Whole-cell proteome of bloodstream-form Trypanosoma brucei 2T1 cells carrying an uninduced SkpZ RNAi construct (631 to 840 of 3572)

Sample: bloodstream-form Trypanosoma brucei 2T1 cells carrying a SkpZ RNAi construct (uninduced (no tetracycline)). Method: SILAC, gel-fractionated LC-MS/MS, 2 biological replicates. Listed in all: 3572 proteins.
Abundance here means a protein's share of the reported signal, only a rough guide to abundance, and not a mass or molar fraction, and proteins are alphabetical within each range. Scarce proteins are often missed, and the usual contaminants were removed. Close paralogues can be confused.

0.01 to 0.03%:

| Gene | Description |
| --- | --- |
| HslU1 | ATP-dependent protease ATPase subunit HslU1 |
| PBP1 | PAB1-binding protein 1 |
| Tb05.5K5.420 | variant surface glycoprotein (VSG, pseudogene), putative |
| Tb11.1780 | retrotransposon hot spot protein 1 (RHS1, pseudogene), putative |
| Tb11.v5.0162 | proteasome beta 6 subunit |
| Tb11.v5.0394 | hypothetical protein, conserved |
| Tb11.v5.0624 | retrotransposon hot spot protein (PHS), putative |
| Tb927.1.190 | retrotransposon hot spot protein (RHS, pseudogene), putative |
| Tb927.1.2230 | small myristoylated protein 1-1 |
| Tb927.1.2750 | Uncharacterized protein |
| Tb927.1.3260 | Uncharacterized protein |
| Tb927.1.3300 | Myotubularin-related protein, putative |
| Tb927.1.420 | retrotransposon hot spot protein 5 (RHS5), putative |
| Tb927.1.4280 | PDZ domain-containing protein |
| Tb927.10.1040 | serine peptidase, Clan SC, Family S10 |
| Tb927.10.11310 | intraflagellar transport protein 57/55 |
| Tb927.10.11930 | beta-D-hydroxybutyrate dehydrogenase |
| Tb927.10.12260 | cytosolic nonspecific dipeptidase, putative |
| Tb927.10.12360 | hypothetical protein, conserved |
| Tb927.10.12410 | hypothetical protein, conserved |
| Tb927.10.13720 | RNA-binding protein 29, putative |
| Tb927.10.1400 | hypoxanthine-guanine phosphoribosyltransferase |
| Tb927.10.14150 | nuclear segregation protein, putative |
| Tb927.10.14240 | N-myristoyltransferase |
| Tb927.10.1430 | hypothetical protein, conserved |
| Tb927.10.14390 | FACT complex subunit POB3 |
| Tb927.10.14510 | root hair defective 3 GTP-binding protein (RHD3), putative |
| Tb927.10.14700 | hypothetical protein, conserved |
| Tb927.10.14740 | hypothetical protein, conserved |
| Tb927.10.15180 | nucleosome assembly protein, putative |
| Tb927.10.2270 | vacuolar protein sorting-associated protein 35, putative |
| Tb927.10.2730 | START domain containing protein, putative |
| Tb927.10.2880 | Voltage-dependent calcium channel subunit, putative |
| Tb927.10.2900 | importin beta-1 subunit, putative |
| Tb927.10.3640 | nuclear transmembrane protein, putative |
| Tb927.10.4310 | prohibitin 2, putative |
| Tb927.10.5030 | ubiquitin/ribosomal protein S27a, putative |
| Tb927.10.5350 | dynein heavy chain, putative |
| Tb927.10.5670 | N-acetyltransferase subunit Nat1, putative |
| Tb927.10.6970 | serine peptidase, Clan SC, Family S9B |
| Tb927.10.7060 | Nucleoporin NUP96 |
| Tb927.10.8170 | Nucleoporin NUP144 |
| Tb927.10.8540 | chaperone protein DnaJ, putative |
| Tb927.10.8980 | hypothetical protein, conserved |
| Tb927.10.9430 | phosphoribosylpyrophosphate synthetase, putative |
| Tb927.10.9650 | Nucleoporin NUP152 |
| Tb927.10.9890 | hypothetical protein, conserved |
| Tb927.11.10060 | Biotin--acetyl-CoA-carboxylase ligase, putative |
| Tb927.11.10560 | eukaryotic translation initiation factor 4 gamma 4 |
| Tb927.11.11550 | DNA topoisomerase II alpha, putative |
| Tb927.11.12210 | Domain of unknown function (DUF4586), putative |
| Tb927.11.1330 | Stress responsive A/B Barrel Domain, putative |
| Tb927.11.14100 | Double RNA-binding domain containing protein 4 |
| Tb927.11.14300 | Dynein intermediate chain, axonemal |
| Tb927.11.14430 | proteasome regulatory non-ATP-ase subunit |
| Tb927.11.14880 | Paraflagellar Rod Proteome Component 9, putative |
| Tb927.11.14900 | coatomer subunit epsilon |
| Tb927.11.15140 | bilobe region protein, putative |
| Tb927.11.15150 | 1-acyl-sn-glycerol-3-phosphate acyltransferase, putative |
| Tb927.11.15240 | Ras-related protein RAB2B, putative |
| Tb927.11.15420 | eukaryotic translation initiation factor 3 subunit k |
| Tb927.11.15480 | heat shock protein Hsp20, putative |
| Tb927.11.16400 | kinetoplast-associated protein 3, putative |
| Tb927.11.16810 | dynein light intermediate chain D1bLIC, putative |
| Tb927.11.16970 | protein phosphatase 4, putative |
| Tb927.11.2260 | Eukaryotic translation initiation factor 4E-1 |
| Tb927.11.2360 | phenylalanyl-tRNA synthetase (beta subunit), putative |
| Tb927.11.2730 | UDP-galactose 4-epimerase |
| Tb927.11.2750 | Present in the outer mitochondrial membrane proteome 12 |
| Tb927.11.2950 | Nucleoporin NUP89 |
| Tb927.11.3280 | Kinesin-13 5, putative |
| Tb927.11.3380 | Ran-binding protein 1, putative |
| Tb927.11.3500 | Dpy-30 motif containing protein, putative |
| Tb927.11.3770 | Dpy-30 motif containing protein, putative |
| Tb927.11.4210 | U-box domain containing protein, putative |
| Tb927.11.4480 | Flagellar radial spoke protein 4/6 |
| Tb927.11.4900 | WD40/YVTN repeat-like-containing protein |
| Tb927.11.4910 | predicted ankyrin repeat family protein |
| Tb927.11.5000 | Dynein intermediate chain 1, axonemal |
| Tb927.11.5680 | dynein light chain 1, axonemal |
| Tb927.11.6280 | pyruvate phosphate dikinase |
| Tb927.11.6610 | hypothetical protein, conserved |
| Tb927.11.670 | epsinR |
| Tb927.11.7270 | proteasome beta 3 subunit, putative |
| Tb927.11.7707 | Tctex-1 family, putative |
| Tb927.11.7780 | Mitochondrial import receptor subunit ATOM46 |
| Tb927.11.7900 | mitochondrial RNA binding protein 16 |
| Tb927.11.8200 | ribosomal protein S26, putative |
| Tb927.11.8950 | leucine rich repeat |
| Tb927.11.9130 | Replication factor A protein 1 |
| Tb927.2.2440 | proteasome regulatory non-ATPase subunit 6 |
| Tb927.2.280 | retrotransposon hot spot protein 2 (RHS2), putative |
| Tb927.2.2970 | mitochondrial carrier protein |
| Tb927.2.3580 | transcription elongation factor s-II, putative |
| Tb927.2.4130 | enoyl-CoA hydratase/Enoyl-CoA isomerase/3-hydroxyacyl-CoA dehydrogenase, putative |
| Tb927.2.4930 | esterase, putative |
| Tb927.2.5270 | dynein heavy chain, putative |
| Tb927.2.560 | retrotransposon hot spot protein 4 (RHS4), putative |
| Tb927.2.5800 | sedoheptulose-1,7-bisphosphatase |
| Tb927.2.820 | retrotransposon hot spot protein 1 (RHS1), interrupted |
| Tb927.3.1060 | cAMP Response Protein 4 |
| Tb927.3.1680 | Eukaryotic translation initiation factor 3 subunit F |
| Tb927.3.1900 | conserved protein, unknown function |
| Tb927.3.2490 | hypothetical protein, conserved |
| Tb927.3.2890 | radial spoke protein RSP10, putative |
| Tb927.3.3130 | Present in the outer mitochondrial membrane proteome 24 |
| Tb927.3.3330 | heat shock protein 20, putative |
| Tb927.3.3610 | peroxisomal targeting signal 2 receptor, putative |
| Tb927.3.3820 | hypothetical protein, conserved |
| Tb927.3.4840 | ubiquitin carboxyl-terminal hydrolase, putative |
| Tb927.3.4880 | nucleosome assembly protein (NAP), putative |
| Tb927.3.5490 | Putative intraflagellar transport protein B2 |
| Tb927.3.5540 | dynein intermediate chain WDRD34, putative |
| Tb927.3.5550 | Intraflagellar transport protein 27 homolog |
| Tb927.3.780 | proteasome alpha 7 subunit |
| Tb927.4.1330 | DNA topoisomerase IB, large subunit |
| Tb927.4.1930 | eukaryotic translation initiation factor 3 subunit g |
| Tb927.4.2060 | Flagellum attachment zone protein 8 |
| Tb927.4.3320 | uracil phosphoribosyltransferase, putative |
| Tb927.4.3620 | serine threonine-protein phosphatase PP1, putative |
| Tb927.4.3810 | DNA-directed RNA polymerase II subunit 2, putative |
| Tb927.4.410 |  |
| Tb927.4.430 | proteasome beta 7 subunit |
| Tb927.4.4490 | multidrug resistance protein E |
| Tb927.4.4690 | hypothetical protein, conserved |
| Tb927.5.1140 | choline/ethanolamine kinase |
| Tb927.5.1280 | alanine racemase, putative |
| Tb927.5.1360 | nucleoside 2-deoxyribosyltransferase |
| Tb927.5.1660 | pyruvate dehydrogenase phosphatase, putative |
| Tb927.5.1710 | ATP synthase F(0) complex subunit B, mitochondrial, putative |
| Tb927.5.1730 | Ecotin-like protein 4 |
| Tb927.5.2320 | Mak10 subunit, NatC N(alpha)-terminal acetyltransferase, putative |
| Tb927.5.2780 | mitochondrial DNA polymerase beta |
| Tb927.5.295b | retrotransposon hotspot (RHS) protein 1 |
| Tb927.5.3170 | ribose-phosphate pyrophosphokinase, putative |
| Tb927.5.3220 | signal peptidase type I, putative |
| Tb927.5.3450 | eukaryotic translation initiation factor eIF2A, putative |
| Tb927.5.3820 | aspartate carbamoyltransferase, putative |
| Tb927.5.4350 | Nudix hydrolase 2, putative |
| Tb927.5.4380 | Kinetoplastid-specific Protein Phosphatase 1 |
| Tb927.5.550 | V-type proton ATPase subunit D, putative |
| Tb927.5.950 | monothiol glutaredoxin, putative |
| Tb927.6.2060 | histidyl-tRNA synthetase |
| Tb927.6.2420 | p22 protein precursor |
| Tb927.6.3940 | Autophagy-related protein 27, putative |
| Tb927.6.4370 | eukaryotic translation initiation factor 3 subunit d |
| Tb927.6.4390 | kinesin, putative |
| Tb927.6.4740 | importin-alpha re-exporter protein, putative |
| Tb927.6.600 | ccr4-not transcription complex subunit |
| Tb927.6.640 | ApaH-like phosphatase ALPH1 |
| Tb927.6.850 | ccr4-not transcription complex subunit 2 |
| Tb927.7.1780 | Adenine phosphoribosyltransferase, putative |
| Tb927.7.1920 | paraflagellar rod component, putative |
| Tb927.7.2100 | GMP synthase |
| Tb927.7.240 | 40S ribosomal protein S33, putative |
| Tb927.7.2500 | proteasome regulatory ATPase subunit 1 |
| Tb927.7.2570 | guide RNA associated protein, GAP2 |
| Tb927.7.3620 | tyrosyl-tRNA synthetase |
| Tb927.7.3740 | SUMO-interacting motif-containing protein |
| Tb927.7.3940 | mitochondrial carrier protein |
| Tb927.7.4910 | hypothetical protein, conserved |
| Tb927.7.5700 | peripherally associated ATOM36 |
| Tb927.7.6440 | vesicle transport v-SNARE protein, putative |
| Tb927.7.6890 | methyltransferase domain containing protein, putative |
| Tb927.7.7070 | MYND finger, putative |
| Tb927.7.7410 | Trans-2-enoyl-ACP reductase 2, putative |
| Tb927.7.920 | Inner arm dynein 5-1 |
| Tb927.8.1960 | CCR4-NOT transcription complex subunit 11 |
| Tb927.8.2000 | cyclophilin, putative |
| Tb927.8.2460 | hypothetical protein, conserved |
| Tb927.8.2520 | acetyl-CoA synthetase, putative |
| Tb927.8.2740 | mitochondrial RNA binding protein |
| Tb927.8.2820 | hypothetical protein, conserved |
| Tb927.8.3100 | coronin, putative |
| Tb927.8.3840 | hypothetical protein, conserved |
| Tb927.8.4280 | nuclear transport factor 2, putative |
| Tb927.8.4400 | Outer dynein arm docking complex protein 1, putative |
| Tb927.8.4770 | small GTP-binding protein Rab18 |
| Tb927.8.5290 | WW domain containing protein, putative |
| Tb927.8.7020 | peptidase, putative |
| Tb927.8.7400 | RNA polymerase IIA largest subunit |
| Tb927.8.900 | splicing factor TSR1 |
| Tb927.8.980 | phosphoacetylglucosamine mutase |
| Tb927.9.11330 | proteasome beta 2 subunit, putative |
| Tb927.9.12070 | hypothetical protein, conserved |
| Tb927.9.12320 | cystathione gamma lyase, putative |
| Tb927.9.13440 | Flagellar Member 5 |
| Tb927.9.14430 | Casein kinase II |
| Tb927.9.14480 | dynein-associated protein, putative |
| Tb927.9.15090 | cytosolic coat protein, putative |
| Tb927.9.15210 | ribosomal protein L36, putative |
| Tb927.9.1750 | Fibronectin type III domain containing protein, putative |
| Tb927.9.1850 | 60S ribosomal protein L35, putative |
| Tb927.9.2590 | hypothetical protein, conserved |
| Tb927.9.3280 | exopolyphosphatase |
| Tb927.9.3770 | hypothetical protein, conserved |
| Tb927.9.3820 | syntaxin, putative |
| Tb927.9.4190 | fatty acyl CoA syntetase 1 |
| Tb927.9.4500 | heat shock protein, putative |
| Tb927.9.5040 | cAMP-specific phosphodiesterase |
| Tb927.9.5520 | ubiquitin carboxyl-terminal hydrolase, putative |
| Tb927.9.5730 | nucleosome assembly protein-like protein |
| Tb927.9.6090 | PTP1-interacting protein, 39 kDa |
| Tb927.9.6920 | hypothetical protein, conserved |
| Tb927.9.8130 | nascent polypeptide associated complex subunit, putative |
| Tb927.9.8410 | chaperone protein DnaJ, putative |
| Tb927.9.9210 | 60S ribosomal protein L37, putative |
| Tb927.9.9660 | Mitochondrial import receptor subunit ATOM40 |
| Tb927.9.9670 | proteasome alpha 1 subunit, putative |
| Tb927.9.9810 | hypothetical protein, conserved |